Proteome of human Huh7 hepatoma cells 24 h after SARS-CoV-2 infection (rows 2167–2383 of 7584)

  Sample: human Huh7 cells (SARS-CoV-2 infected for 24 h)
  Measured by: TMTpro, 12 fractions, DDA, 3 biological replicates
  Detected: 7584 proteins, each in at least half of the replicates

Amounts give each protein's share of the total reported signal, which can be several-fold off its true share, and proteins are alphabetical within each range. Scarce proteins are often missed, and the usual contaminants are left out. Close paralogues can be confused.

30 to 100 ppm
  ABCB1 [P08183]
  ABCC2 [Q92887]
  ACY1 [Q03154]
  ADI1 [Q9BV57]
  ADK [P55263]
  AK1 [P00568]
  AKAP13 [Q12802]
  AKAP9 [Q99996]
  AP2S1 [P53680]
  ARHGAP1 [Q07960]
  ARMC6 [Q6NXE6]
  ARMCX3 [Q9UH62]
  ARPC5L [Q9BPX5]
  ATOX1 [O00244]
  ATP6V1H [Q9UI12]
  AURKA [O14965]
  BAIAP2L1 [Q9UHR4]
  BCAT1 [P54687]
  BCL2L13 [Q9BXK5]
  BLM [P54132]
  BPHL [Q86WA6]
  BRD2 [P25440]
  BRD4 [O60885]
  C11orf98 [E9PRG8]
  CBFB [Q13951]
  CCDC12 [Q8WUD4]
  CCDC50 [Q8IVM0]
  CD276 [Q5ZPR3]
  CDC23 [Q9UJX2]
  CDH1 [P12830]
  CDH2 [P19022]
  CDK5 [Q00535]
  CHMP4B [Q9H444]
  CLASP1 [Q7Z460]
  COASY [Q13057]
  COPS7A [Q9UBW8]
  COX15 [Q7KZN9]
  CPVL [Q9H3G5]
  CTBP1 [Q13363]
  CYFIP1 [Q7L576]
  CYRIB [Q9NUQ9]
  DCAF1 [Q9Y4B6]
  DDRGK1 [Q96HY6]
  DDX19A [Q9NUU7]
  DDX39A [O00148]
  DDX51 [Q8N8A6]
  DHRS7B [Q6IAN0]
  DMAP1 [Q9NPF5]
  DNAAF5 [Q86Y56]
  DNAJB6 [O75190]
  DSC2 [Q02487]
  DYNC1I2 [Q13409]
  ECHDC1 [Q9NTX5]
  EEFSEC [P57772]
  EHMT1 [Q9H9B1]
  ENPP1 [P22413]
  ENSA [O43768]
  ERAL1 [O75616]
  ERBIN [Q96RT1]
  EXOSC2 [Q13868]
  EXOSC5 [Q9NQT4]
  FAF1 [Q9UNN5]
  FAH [P16930]
  FANCD2 [Q9BXW9]
  FECH [P22830]
  FTL [P02792]
  FTO [Q9C0B1]
  GALNT1 [Q10472]
  GALNT7 [Q86SF2]
  GLA [P06280]
  GMFB [P60983]
  GNL1 [P36915]
  GOLGA3 [Q08378]
  GPRC5C [Q9NQ84]
  GSTM3 [P21266]
  GTF2F2 [P13984]
  H2AX [P16104]
  HIBADH [P31937]
  HMGCR [P04035]
  HNF4A [P41235]
  HPRT1 [P00492]
  HS2ST1 [Q7LGA3]
  HSPA13 [P48723]
  HSPBP1 [Q9NZL4]
  IMP3 [Q9NV31]
  INTS1 [Q8N201]
  INTS3 [Q68E01]
  KIAA2013 [Q8IYS2]
  KIF20A [O95235]
  KIF22 [Q14807]
  KIF2A [O00139]
  KIFBP [Q96EK5]
  KLC1 [Q07866]
  KPNA6 [O60684]
  LIN7C [Q9NUP9]
  LIPA [P38571]
  LRBA [P50851]
  LRRFIP1 [Q32MZ4]
  LSM12 [Q3MHD2]
  MAN2B1 [O00754]
  MAP1A [P78559]
  MAP1LC3B [Q9GZQ8]
  MDK [P21741]
  MFF [Q9GZY8]
  MGA [Q8IWI9]
  MRM3 [Q9HC36]
  MRPL32 [Q9BYC8]
  MRPS10 [P82664]
  MRPS2 [Q9Y399]
  MRPS33 [Q9Y291]
  MRRF [Q96E11]
  MSI1 [O43347]
  MSN [P26038]
  MTARC1 [Q5VT66]
  MTX3 [Q5HYI7]
  NAA10 [P41227]
  NAPG [Q99747]
  NCBP2 [P52298]
  NDUFA10 [O95299]
  NDUFA13 [Q9P0J0]
  NDUFA8 [P51970]
  NDUFAF1 [Q9Y375]
  NECTIN2 [Q92692]
  NELFE [P18615]
  NIPSNAP2 [O75323]
  NOB1 [Q9ULX3]
  NOSIP [Q9Y314]
  NOVA2 [Q9UNW9]
  NT5DC2 [Q9H857]
  NTPCR [Q9BSD7]
  NUDT5 [Q9UKK9]
  NUSAP1 [Q9BXS6]
  NUTF2 [P61970]
  ORC2 [Q13416]
  OS9 [Q13438]
  PAH [P00439]
  PAPSS1 [O43252]
  PCID2 [Q5JVF3]
  PDCL3 [Q9H2J4]
  PDPR [Q8NCN5]
  PDXDC1 [Q6P996]
  PFKL [P17858]
  PFN2 [P35080]
  PHPT1 [Q9NRX4]
  PIK3R4 [Q99570]
  POLR1F [Q3B726]
  POLR1G [O15446]
  POLR2H [P52434]
  POLR3A [O14802]
  PPFIA1 [Q13136]
  PPP2R1B [P30154]
  PPT1 [P50897]
  PPWD1 [Q96BP3]
  PRIM1 [P49642]
  PRKAG1 [P54619]
  PRRC2B [Q5JSZ5]
  PSMD10 [O75832]
  PSMD5 [Q16401]
  PTCD1 [O75127]
  PUS1 [Q9Y606]
  PVR [P15151]
  RAB6A [P20340]
  RALB [P11234]
  RAP1A [P62834]
  RBM12B [Q8IXT5]
  REEP6 [Q96HR9]
  RHOG [P84095]
  RNPS1 [Q15287]
  ROCK1 [Q13464]
  RP2 [O75695]
  RSF1 [Q96T23]
  SCAF4 [O95104]
  SDF2 [Q99470]
  SDHC [Q99643]
  SELENBP1 [Q13228]
  SGTA [O43765]
  SLC16A1 [P53985]
  SLC4A2 [P04920]
  SLC7A5 [Q01650]
  SMARCB1 [Q12824]
  SMNDC1 [O75940]
  SNX27 [Q96L92]
  SPECC1L [Q69YQ0]
  SPOUT1 [Q5T280]
  SPRYD4 [Q8WW59]
  STAG1 [Q8WVM7]
  STAT3 [P40763]
  STX7 [O15400]
  SYPL1 [Q16563]
  TACO1 [Q9BSH4]
  TASOR [Q9UK61]
  TBC1D4 [O60343]
  TBCE [Q15813]
  THOC6 [Q86W42]
  THOP1 [P52888]
  TMEM165 [Q9HC07]
  TMEM209 [Q96SK2]
  TMEM30A [Q9NV96]
  TNKS1BP1 [Q9C0C2]
  TOM1 [O60784]
  TOMM7 [Q9P0U1]
  TOX4 [O94842]
  TSG101 [Q99816]
  TSNAX [Q99598]
  TTYH3 [Q9C0H2]
  TXN2 [Q99757]
  TXNDC17 [Q9BRA2]
  UBE2D2 [P62837]
  UBE2L3 [P68036]
  UBE2T [Q9NPD8]
  UFD1 [Q92890]
  URB2 [Q14146]
  WAPL [Q7Z5K2]
  WDR48 [Q8TAF3]
  XPNPEP1 [Q9NQW7]
  ZNF281 [Q9Y2X9]
  ZNF787 [Q6DD87]